**CWH43 Protein CWH43, Saccharomyces cerevisiae [P25618]**

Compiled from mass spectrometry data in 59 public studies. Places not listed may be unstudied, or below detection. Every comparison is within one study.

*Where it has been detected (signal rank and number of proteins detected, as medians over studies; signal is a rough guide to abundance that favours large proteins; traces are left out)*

• cultured cells; #1600 of 3600 (50 studies, middle half 1200 to 2000)

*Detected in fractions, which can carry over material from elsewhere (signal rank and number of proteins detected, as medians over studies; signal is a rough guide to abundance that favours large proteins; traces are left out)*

• cultured cells, ER membranes, Rtn1 immunoisolation; #60 of 1600 (1 study)
• cultured cells, ER membranes, Elo3 immunoisolation; #140 of 2100 (1 study)
• cultured cells, carbonate-washed membranes; #170 of 2900 (1 study)
• cultured cells, vacuolar membrane; #260 of 2600 (1 study)
• cultured cells, crude membranes; #570 of 3500 (1 study)
• cultured cells, vacuoles; #430 of 2000 (1 study)
• cultured cells, 6,000 g pellet; #670 of 4000 (1 study)
• cultured cells, 3,000 g pellet; #910 of 3900 (1 study)
• cultured cells, mitochondria; #880 of 3500 (2 studies, 680 to 1100)
• cultured cells, insoluble fraction; #920 of 3300 (1 study)
• cultured cells, 1,000 g pellet; #1100 of 3900 (1 study)

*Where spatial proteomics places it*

• endoplasmic reticulum; yeast cells

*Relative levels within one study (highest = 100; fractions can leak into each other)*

• fractions of cultured cells: ER membranes, Rtn1 immunoisolation 100, carbonate-washed membranes 23, crude membranes 9, whole 3
• fractions of cultured cells: 6,000 g pellet 100, 3,000 g pellet 82, 1,000 g pellet 58, 12,000 g pellet 31, down to 24,000 g pellet 6

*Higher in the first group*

• wild-type Saccharomyces cerevisiae cells grown in SCD medium; tunicamycin (4 h) vs untreated: 1.5-fold (n=4)
• whole cells of Saccharomyces cerevisiae strain BY4741; oleate vs glucose as carbon source: 1.6-fold (n=4)

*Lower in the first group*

• Saccharomyces cerevisiae chemostat cultures at dilution rate 0.2 per hour; nitrogen limitation (C/N 50) vs carbon limitation: 1.4-fold (n=2)
• clarified lysate of Saccharomyces cerevisiae BY4742 cells from log-phase culture; desiccated and rehydrated soluble fraction vs total lysate: 2.6-fold (n=3)

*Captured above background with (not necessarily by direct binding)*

• anti-ALFA pull-downs from Saccharomyces cerevisiae cells; ALFA-tagged Lcb1 pull-down vs untagged control pull-down: 6.2-fold (n=3)
• streptavidin pull-downs of biotinylated proteins from isolated mitochondria of Saccharomyces cerevisiae; intermembrane space APEX vs no APEX, wild type: quantified only in WT IMS-APEX (n=4)

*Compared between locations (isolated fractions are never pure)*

• high-speed sedimentation fractions of cross-linked lysate of Saccharomyces cerevisiae cells expressing Myc-tagged Tpk3; pellet vs supernatant fraction, unstressed: 2.5-fold higher (n=3)
• Saccharomyces cerevisiae cells expressing Elo3 bait grown in SCD complete medium; Elo3-isolated ER membranes vs whole cell lysate: 24-fold higher (n=3)
• Saccharomyces cerevisiae cells expressing Rtn1 bait grown in SCD complete medium; Rtn1-isolated ER membranes vs whole cell lysate: 18-fold higher (n=3)